## Homo sapiens CHAT (Choline O-acetyltransferase)

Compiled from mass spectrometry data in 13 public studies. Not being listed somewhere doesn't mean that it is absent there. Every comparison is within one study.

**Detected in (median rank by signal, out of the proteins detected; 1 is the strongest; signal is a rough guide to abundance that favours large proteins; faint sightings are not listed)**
  placenta; no. 850 of 1600 (1 study)
  iPSC-derived neurons; no. 2100 of 6900 (3 studies, 2000 to 3500)
  induced neurons; no. 2800 of 6500 (2 studies, 2000 to 3600)
  choroid plexus organoids; no. 3100 of 6300 (1 study)
  coronary artery smooth muscle cells; no. 2400 of 3400 (1 study)
  MAST109 cells; no. 4100 of 8700 (1 study)
  Mast97 cells; no. 4900 of 8700 (1 study)
  placenta barrier model; no. 4800 of 7200 (1 study)

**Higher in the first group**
  human hiPSC-derived Ngn2-induced neurons vs human hiPSCs | Ngn2-induced neurons (18 days) vs hiPSCs | 29x (n=2)
  human iPSC-derived NGN2-induced glial-free excitatory neurons (igNeurons) differentiated from iPSCs | 9 days of differentiation vs undifferentiated iPSCs | quantified only in Day 9 (n=3)
  human iPSC-derived NGN2-induced glial-free excitatory neurons (igNeurons) differentiated from iPSCs | day 15 vs day 9 of differentiation | 1.9x (n=3)
  human iPSC-derived NGN2-induced glial-free excitatory neurons (igNeurons) differentiated from iPSCs | day 40 neurons vs undifferentiated iPSCs | quantified only in Day 40 (n=3)
  human iPSC-derived cells carrying doxycycline-inducible NGN2, cultured feeder-free | day 14 of neuronal induction vs undifferentiated iPSCs | quantified only in Day 14 neurons (n=3)

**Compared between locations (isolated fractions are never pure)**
  human neural stem cells | nucleus vs cytosol | quantified only in cytosol (n=4)

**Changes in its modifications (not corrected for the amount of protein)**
  S473 phosphorylation (P28329): human pancreatic islets from an organ donor | GLP-1 (100 nM) vs buffer with 10 mM glucose | 4.9x higher (n=4)